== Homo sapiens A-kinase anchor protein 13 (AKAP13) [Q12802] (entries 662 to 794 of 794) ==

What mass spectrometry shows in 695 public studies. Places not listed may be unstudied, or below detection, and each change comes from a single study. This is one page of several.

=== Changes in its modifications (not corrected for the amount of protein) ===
* S1932 phosphorylation (Q12802): 10% serum (10 min) vs untreated [human ML-1 cells]: 2.4× higher (n=4)
* S1932 phosphorylation (Q12802): vvDD-IL2 vaccinia virus infection vs mock [human PANC-1 pancreatic carcinoma cells]: 1.6× lower (n=4)
* S1932 phosphorylation (Q12802): DYRK1B-SFB overexpression (doxycycline, 36 h) vs DYRK1B control line [human RPE1 epithelial cells]: 1.4× higher (n=2)
* S1942 phosphorylation (Q12802): differentiated adipocytes (solvent) vs preadipocytes [differentiated human SGBS adipocytes at day 12 vs human SGBS preadipocytes]: 2.4× higher (n=4)
* S2345 phosphorylation (Q12802): copanlisib plus subasumstat (24 h) vs vehicle control (24 h) [human pancreatic ductal adenocarcinoma cells]: 1.5× higher (n=3)
* S2345 phosphorylation (Q12802): differentiated adipocytes (solvent) vs preadipocytes [differentiated human SGBS adipocytes at day 12 vs human SGBS preadipocytes]: quantified only in solvent (n=4)
* S2398 phosphorylation (Q12802): 10% serum (10 min) vs untreated [human cardiac myocytes (HCM) in culture]: 1.9× lower (n=4)
* S2398 phosphorylation (Q12802): SCF (8 min) vs untreated [human skin-derived mast cells cultured from skin]: 3.5× higher (n=3)
* S2398 phosphorylation (Q12802): SCF (30 min) vs untreated [human skin-derived mast cells cultured from skin]: 6.6× higher (n=3)
* S2398 phosphorylation (Q12802): SCF (8 min) vs untreated [human skin-derived mast cells cultured from foreskin tissue]: 3.5× higher (n=3)
* S2398 phosphorylation (Q12802): SCF (30 min) vs untreated [human skin-derived mast cells cultured from foreskin tissue]: 6.6× higher (n=3)
* S2498 phosphorylation (Q12802): CRP-XL (10 µg/ml, 5 min) vs resting [washed blood platelets from healthy adult volunteers]: 1.3× higher (n=5)
* S2498 phosphorylation (Q12802): MRTX1257 (24 h) vs DMSO [human NCI-H358 lung cancer cells]: 1.4× higher (n=4)
* S2498 phosphorylation (Q12802): USP7 inhibitor (2 h) vs untreated [human retinal pigment epithelial cells]: 1.6× higher (n=3)
* S2498 phosphorylation (Q12802): USP7 inhibitor (4 h) vs untreated [human retinal pigment epithelial cells]: 1.7× higher (n=2)
* S2498 phosphorylation (Q12802): okadaic acid vs untreated [human retinal pigment epithelial cells]: 1.8× higher (n=3)
* S2498 phosphorylation (Q12802): SCF (30 min) vs untreated [human skin-derived mast cells cultured from skin]: quantified only in SCF 30 min (n=3)
* S2498 phosphorylation (Q12802): SCF (30 min) vs untreated [human skin-derived mast cells cultured from foreskin tissue]: quantified only in SCF 30 min (n=3)
* S2498 phosphorylation (Q12802): 8 days vs 0 min of differentiation [human pluripotent stem cells differentiating into cerebral organoids]: 1.6× higher (n=4)
* S2500 phosphorylation (Q12802): kinase-dead DYRK1A(K188R)-SFB vs wild-type DYRK1A-SFB overexpression [human RPE-1 retinal pigment epithelial cells]: 1.4× lower (n=4)
* S2561 phosphorylation (Q12802): 10% serum (10 min) vs untreated [human HaCaT cells]: 49× higher (n=4)
* S2561 phosphorylation (Q12802): SCF (30 min) vs untreated [human skin-derived mast cells cultured from skin]: 1.9× lower (n=3)
* S2561 phosphorylation (Q12802): SCF (30 min) vs untreated [human skin-derived mast cells cultured from foreskin tissue]: 1.9× lower (n=3)
* S2563 phosphorylation (Q12802): 30 min anti-IgM stimulation vs unstimulated, both with DMSO solvent [human BL-2 Burkitt lymphoma cells]: 1.5× higher (n=2)
* S2563 phosphorylation (Q12802): 10% serum (10 min) vs untreated [human cardiac myocytes (HCM) in culture]: 2.4× higher (n=4)
* S2563 phosphorylation (Q12802): 10% serum (10 min) vs untreated [human DLD-1 cells]: 6× higher (n=4)
* S2563 phosphorylation (Q12802): 10% serum (10 min) vs untreated [human HaCaT cells]: 7.7× higher (n=4)
* S2563 phosphorylation (Q12802): Salmonella infection (30 min) vs uninfected [human HCT116 cells]: 3.4× higher (n=3)
* S2563 phosphorylation (Q12802): monkeypox virus infection (24 h) vs mock [human foreskin fibroblast HFF-1 cells]: 3.1× lower (n=5)
* S2563 phosphorylation (Q12802): 10% serum (10 min) vs untreated [human ML-1 cells]: 3.3× higher (n=4)
* S2563 phosphorylation (Q12802): GLP-1 (100 nM) vs buffer with 10 mM glucose [human pancreatic islets from an organ donor]: 3.8× lower (n=4)
* S2563 phosphorylation (Q12802): USP7 inhibitor (2 h) vs untreated [human retinal pigment epithelial cells]: 1.9× higher (n=3)
* S2563 phosphorylation (Q12802): USP7 inhibitor (4 h) vs untreated [human retinal pigment epithelial cells]: 2.8× higher (n=2)
* S2563 phosphorylation (Q12802): okadaic acid vs untreated [human retinal pigment epithelial cells]: 2.4× higher (n=3)
* S2563 phosphorylation (Q12802): differentiated adipocytes (solvent) vs preadipocytes [differentiated human SGBS adipocytes at day 12 vs human SGBS preadipocytes]: 13× higher (n=4)
* S2563 phosphorylation (Q12802): SCF (8 min) vs untreated [human skin-derived mast cells cultured from skin]: 2.4× higher (n=3)
* S2563 phosphorylation (Q12802): 4 days vs 0 min of differentiation [human pluripotent stem cells differentiating into cerebral organoids]: 2.4× higher (n=4)
* S2563 phosphorylation (Q12802): 8 days vs 0 min of differentiation [human pluripotent stem cells differentiating into cerebral organoids]: 1.9× higher (n=4)
* S2563 phosphorylation (Q12802): LB-100 (4 µM, 12 h) vs untreated [human SW-480 colorectal adenocarcinoma cells]: 2.3× higher (n=4)
* S2566 phosphorylation (Q12802): 10% serum (10 min) vs untreated [human DLD-1 cells]: 10× higher (n=4)
* S2566 phosphorylation (Q12802): SCF (30 min) vs untreated [human skin-derived mast cells cultured from skin]: 2.9× higher (n=3)
* S2566 phosphorylation (Q12802): SCF (30 min) vs untreated [human skin-derived mast cells cultured from foreskin tissue]: 2.9× higher (n=3)
* S2567 phosphorylation (Q12802): 30 min anti-IgM stimulation vs unstimulated, both with DMSO solvent [human BL-2 Burkitt lymphoma cells]: 2× higher (n=2)
* S2567 phosphorylation (Q12802): 10% serum (10 min) vs untreated [human DLD-1 cells]: 34× higher (n=4)
* S2567 phosphorylation (Q12802): USP7 inhibitor (2 h) vs untreated [human retinal pigment epithelial cells]: 4.4× higher (n=3)
* S2567 phosphorylation (Q12802): USP7 inhibitor (4 h) vs untreated [human retinal pigment epithelial cells]: 8.3× higher (n=2)
* S2567 phosphorylation (Q12802): okadaic acid vs untreated [human retinal pigment epithelial cells]: 13× higher (n=3)
* S2699 phosphorylation (Q12802): 10% serum (10 min) vs untreated [human ML-1 cells]: 7× higher (n=4)
* S2699 phosphorylation (Q12802): SCF (8 min) vs untreated [human skin-derived mast cells cultured from skin]: quantified only in SCF 8 min (n=3)
* S2703 phosphorylation (Q12802): 10% serum (10 min) vs untreated [human cardiac myocytes (HCM) in culture]: 6.7× higher (n=4)
* S2703 phosphorylation (Q12802): kinase-dead DYRK1A(K188R)-SFB vs wild-type DYRK1A-SFB overexpression [human RPE-1 retinal pigment epithelial cells]: 1.4× lower (n=4)
* S2709 phosphorylation (Q12802): 30 min anti-IgM stimulation vs unstimulated, both with DMSO solvent [human BL-2 Burkitt lymphoma cells]: 2× higher (n=2)
* S2709 phosphorylation (Q12802): CRP-XL (10 µg/ml, 5 min) vs resting [washed blood platelets from healthy adult volunteers]: 1.5× higher (n=5)
* S2709 phosphorylation (Q12802): 10% serum (10 min) vs untreated [human BT-474 cells]: 2.1× higher (n=4)
* S2709 phosphorylation (Q12802): 10% serum (10 min) vs untreated [human cardiac myocytes (HCM) in culture]: 2.5× higher (n=4)
* S2709 phosphorylation (Q12802): 10% serum (10 min) vs untreated [human DLD-1 cells]: 1.9× higher (n=4)
* S2709 phosphorylation (Q12802): MRTX1257 (24 h) vs DMSO [human NCI-H358 lung cancer cells]: 1.8× lower (n=4)
* S2709 phosphorylation (Q12802): 10% serum (10 min) vs untreated [human HaCaT cells]: 1.7× higher (n=4)
* S2709 phosphorylation (Q12802): MRTX1257 (24 h) vs DMSO [human MIA PaCa-2 pancreatic cancer cells]: 1.4× lower (n=4)
* S2709 phosphorylation (Q12802): USP7 inhibitor (2 h) vs untreated [human retinal pigment epithelial cells]: 2.9× higher (n=3)
* S2709 phosphorylation (Q12802): USP7 inhibitor (4 h) vs untreated [human retinal pigment epithelial cells]: 3× higher (n=2)
* S2709 phosphorylation (Q12802): okadaic acid vs untreated [human retinal pigment epithelial cells]: 1.8× higher (n=3)
* S2709 phosphorylation (Q12802): SCF (8 min) vs untreated [human skin-derived mast cells cultured from skin]: 3.7× higher (n=3)
* S2709 phosphorylation (Q12802): SCF (30 min) vs untreated [human skin-derived mast cells cultured from skin]: 13× higher (n=3)
* S2709 phosphorylation (Q12802): SCF (8 min) vs untreated [human skin-derived mast cells cultured from foreskin tissue]: 11× higher (n=3)
* S2709 phosphorylation (Q12802): SCF (30 min) vs untreated [human skin-derived mast cells cultured from foreskin tissue]: 13× higher (n=3)
* S2709 phosphorylation (Q12802): lipid-tethered Siglec-9 glycopolypeptide vs vehicle, both with LPS for 5 min [CMAS knockout THP-1 macrophages stimulated with LPS]: 2.4× higher (n=3)
* S2718 phosphorylation (Q12802): DYRK1A(WT)-SFB overexpression vs parental [human RPE-1 retinal pigment epithelial cells]: 1.9× higher (n=4)
* S2718 phosphorylation (Q12802): kinase-dead DYRK1A(K188R)-SFB vs wild-type DYRK1A-SFB overexpression [human RPE-1 retinal pigment epithelial cells]: 2× lower (n=4)
* S2720 phosphorylation (Q12802): HBSS starvation (1 h) vs fed DMEM [human A549 cells]: 3× higher (n=6)
* S2720 phosphorylation (Q12802): 10% serum (10 min) vs untreated [human BT-474 cells]: 2.1× lower (n=4)
* S2720 phosphorylation (Q12802): 10% serum (10 min) vs untreated [human HaCaT cells]: 2.6× higher (n=4)
* S2720 phosphorylation (Q12802): 10% serum (10 min) vs untreated [human HepG2 cells]: 1.5× lower (n=4)
* S2720 phosphorylation (Q12802): DYRK1A(WT)-SFB overexpression vs parental [human RPE-1 retinal pigment epithelial cells]: 1.9× higher (n=4)
* S2720 phosphorylation (Q12802): kinase-dead DYRK1A(K188R)-SFB vs wild-type DYRK1A-SFB overexpression [human RPE-1 retinal pigment epithelial cells]: 1.9× lower (n=4)
* S2720 and/or S2728 phosphorylation (Q12802): brigatinib (2.5 µM, 1 h) vs untreated [human OVCAR-8 ovarian cancer cells]: 1.7× lower (n=3)
* S2723 phosphorylation (Q12802): DYRK1B-SFB overexpression (doxycycline, 36 h) vs DYRK1B control line [human RPE1 epithelial cells]: 1.3× higher (n=2)
* S2728 phosphorylation (Q12802): RICTOR shRNA vs scrambled shRNA, both not irradiated [human ACHN kidney cancer cells with RICTOR shRNA vs human ACHN kidney cancer cells with scrambled shRNA]: 1.7× lower (n=4)
* S2728 phosphorylation (Q12802): 30 min anti-IgM stimulation vs unstimulated, both with DMSO solvent [human BL-2 Burkitt lymphoma cells]: 1.5× lower (n=2)
* S2728 phosphorylation (Q12802): CRP-XL (10 µg/ml, 5 min) vs resting [washed blood platelets from healthy adult volunteers]: 1.8× higher (n=5)
* S2728 phosphorylation (Q12802): 10% serum (10 min) vs untreated [human cardiac myocytes (HCM) in culture]: 3.5× lower (n=4)
* S2728 phosphorylation (Q12802): 10% serum (10 min) vs untreated [human MIA PaCa-2 cells]: 1.6× lower (n=4)
* S2728 phosphorylation (Q12802): 10% serum (10 min) vs untreated [human ML-1 cells]: 2.3× lower (n=4)
* S2728 phosphorylation (Q12802): 10 µM ALGERNON (72 h) vs untreated [human U251 glioblastoma cells]: 1.6× higher (n=4)
* S441 phosphorylation (Q12802): 10% serum (10 min) vs untreated [human ML-1 cells]: 3.9× higher (n=4)
* S650 phosphorylation (Q12802): monkeypox virus infection (24 h) vs mock [human foreskin fibroblast HFF-1 cells]: quantified only in MPXV 24 h (n=5)
* S650 phosphorylation (Q12802): vvDD-IL2 vaccinia virus infection vs mock [human PANC-1 pancreatic carcinoma cells]: 1.5× lower (n=4)
* S790 phosphorylation (Q12802): cisplatin for 24 h vs untreated, V5-CT45 cells [human OVCAR5 ovarian cancer cells]: 3.8× lower (n=4)
* S807 phosphorylation (Q12802): okadaic acid vs untreated [human retinal pigment epithelial cells]: 2× lower (n=3)
* S983 phosphorylation (Q12802): hypoxia and glucose deprivation vs normoxia and glucose-replete [human 5637 bladder cancer cells]: 2.6× lower (n=3)
* S983 phosphorylation (Q12802): cisplatin for 24 h vs untreated, V5 control cells [human OVCAR5 ovarian cancer cells]: 2.7× lower (n=4)
* S983 phosphorylation (Q12802): cisplatin for 24 h vs untreated, V5-CT45 cells [human OVCAR5 ovarian cancer cells]: 3.8× lower (n=4)
* S983 phosphorylation (Q12802): vvDD-IL2 vaccinia virus infection vs mock [human PANC-1 pancreatic carcinoma cells]: 1.6× lower (n=4)
* S983 phosphorylation (Q12802): USP7 inhibitor (2 h) vs untreated [human retinal pigment epithelial cells]: 1.4× lower (n=3)
* S983 phosphorylation (Q12802): DYRK1B-SFB overexpression (doxycycline, 36 h) vs DYRK1B control line [human RPE1 epithelial cells]: 2.1× lower (n=2)
* S983 phosphorylation (Q12802): DYRK1A(WT)-SFB overexpression vs parental [human RPE-1 retinal pigment epithelial cells]: 1.6× lower (n=4)
* S983 phosphorylation (Q12802): kinase-dead DYRK1A(K188R)-SFB vs wild-type DYRK1A-SFB overexpression [human RPE-1 retinal pigment epithelial cells]: 1.5× higher (n=4)
* S983 phosphorylation (Q12802): MRTX1257 (72 h) vs DMSO [human SW837 colorectal cancer cells]: 1.5× lower (n=4)
* T1149 phosphorylation (Q12802): USP7 inhibitor (2 h) vs untreated [human retinal pigment epithelial cells]: 1.8× higher (n=3)
* T1149 phosphorylation (Q12802): USP7 inhibitor (4 h) vs untreated [human retinal pigment epithelial cells]: 1.9× higher (n=2)
* T1149 phosphorylation (Q12802): okadaic acid vs untreated [human retinal pigment epithelial cells]: 3.5× higher (n=3)
* T1149 phosphorylation (Q12802): DYRK1A(WT)-SFB overexpression vs parental [human RPE-1 retinal pigment epithelial cells]: 1.8× higher (n=4)
* T1149 phosphorylation (Q12802): kinase-dead DYRK1A(K188R)-SFB vs wild-type DYRK1A-SFB overexpression [human RPE-1 retinal pigment epithelial cells]: 2.2× lower (n=4)
* T1607 phosphorylation (Q12802): 4 days vs 0 min of differentiation [human pluripotent stem cells differentiating into cerebral organoids]: 2.6× higher (n=4)
* T1607 phosphorylation (Q12802): 8 days vs 0 min of differentiation [human pluripotent stem cells differentiating into cerebral organoids]: 1.8× higher (n=4)
* T1887 phosphorylation (Q12802): 10% serum (10 min) vs untreated [human cardiac myocytes (HCM) in culture]: 21× lower (n=4)
* T1930 phosphorylation (Q12802): 30 min anti-IgM stimulation vs unstimulated, both with DMSO solvent [human BL-2 Burkitt lymphoma cells]: 1.5× lower (n=2)
* T1930 phosphorylation (Q12802): copanlisib plus subasumstat (24 h) vs vehicle control (24 h) [human pancreatic ductal adenocarcinoma cells]: 2.1× higher (n=3)
* T1930 phosphorylation (Q12802): 4 days vs 0 min of differentiation [human pluripotent stem cells differentiating into cerebral organoids]: 1.6× higher (n=4)
* T1930 phosphorylation (Q12802): 8 days vs 0 min of differentiation [human pluripotent stem cells differentiating into cerebral organoids]: 1.3× higher (n=4)
* T1943 phosphorylation (Q12802): differentiated adipocytes (solvent) vs preadipocytes [differentiated human SGBS adipocytes at day 12 vs human SGBS preadipocytes]: 2.9× higher (n=4)
* T2391 phosphorylation (Q12802): 10% serum (10 min) vs untreated [human cardiac myocytes (HCM) in culture]: 7.1× higher (n=4)
* T2391 phosphorylation (Q12802): SCF (8 min) vs untreated [human skin-derived mast cells cultured from skin]: quantified only in SCF 8 min (n=3)
* T2391 phosphorylation (Q12802): SCF (30 min) vs untreated [human skin-derived mast cells cultured from skin]: quantified only in SCF 30 min (n=3)
* T2391 phosphorylation (Q12802): SCF (8 min) vs untreated [human skin-derived mast cells cultured from foreskin tissue]: quantified only in SCF 8 min (n=3)
* T2391 phosphorylation (Q12802): SCF (30 min) vs untreated [human skin-derived mast cells cultured from foreskin tissue]: quantified only in SCF 30 min (n=3)
* T2411 phosphorylation (Q12802): HBSS starvation (1 h) vs fed DMEM [human A549 cells]: 2.6× higher (n=6)
* T2411 phosphorylation (Q12802): USP7 inhibitor (2 h) vs untreated [human retinal pigment epithelial cells]: 1.7× higher (n=3)
* T2411 phosphorylation (Q12802): USP7 inhibitor (4 h) vs untreated [human retinal pigment epithelial cells]: 1.7× higher (n=2)
* T2411 phosphorylation (Q12802): okadaic acid vs untreated [human retinal pigment epithelial cells]: 1.4× higher (n=3)
* T2411 phosphorylation (Q12802): DYRK1B-SFB overexpression (doxycycline, 36 h) vs DYRK1B control line [human RPE1 epithelial cells]: 1.6× higher (n=2)
* T2467 phosphorylation (Q12802): 10% serum (10 min) vs untreated [human cardiac myocytes (HCM) in culture]: 1.6× higher (n=4)
* T2467 phosphorylation (Q12802): prostaglandin E2 vs untreated [human primary CD8+ T cells]: 4× higher (n=5)
* T2467 phosphorylation (Q12802): 10% serum (10 min) vs untreated [human HaCaT cells]: 3.3× higher (n=4)
* T2467 phosphorylation (Q12802): tamoxifen-resistant (TAMR) vs parental, both serum-starved and unstimulated [human MCF7 breast cancer cells]: 5.1× higher (n=3)
* T2467 phosphorylation (Q12802): 10% serum (10 min) vs untreated [human ML-1 cells]: 1.6× higher (n=4)
* T2467 phosphorylation (Q12802): differentiated adipocytes (solvent) vs preadipocytes [differentiated human SGBS adipocytes at day 12 vs human SGBS preadipocytes]: 6.9× higher (n=4)
* T2467 phosphorylation (Q12802): 8 days vs 0 min of differentiation [human pluripotent stem cells differentiating into cerebral organoids]: 2× higher (n=4)
* T2467 phosphorylation (Q12802): hypertonic shock for 5 min vs untreated control [human WTC11 induced pluripotent stem cells in pluripotency medium]: 8.3× higher (n=4)
* T953 phosphorylation (Q12802): 30 min anti-IgM stimulation vs unstimulated, both with DMSO solvent [human BL-2 Burkitt lymphoma cells]: 2× higher (n=2)
* T953 phosphorylation (Q12802): MRTX1257 (24 h) vs DMSO [human NCI-H358 lung cancer cells]: 1.3× lower (n=4)
* T953 phosphorylation (Q12802): MRTX1257 (72 h) vs DMSO [human NCI-H358 lung cancer cells]: 1.4× lower (n=4)
* T953 and/or T960 phosphorylation (Q12802): 2 µM rosiglitazone vs solvent control [differentiated human SGBS adipocytes at day 12]: 2.8× lower (n=4)